## Danio rerio tns1a Tensin 1a [E7F355]

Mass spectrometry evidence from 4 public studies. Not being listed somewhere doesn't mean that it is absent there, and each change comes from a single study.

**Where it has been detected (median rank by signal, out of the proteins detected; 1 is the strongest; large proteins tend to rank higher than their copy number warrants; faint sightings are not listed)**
  larva	#2300 of 6000 (1 study)
  ventricle	#3000 of 5000 (1 study)
  larval trunk	#3400 of 5700 (1 study)
  atrium	#3300 of 5300 (1 study)
  embryo	#4500 of 7700 (1 study)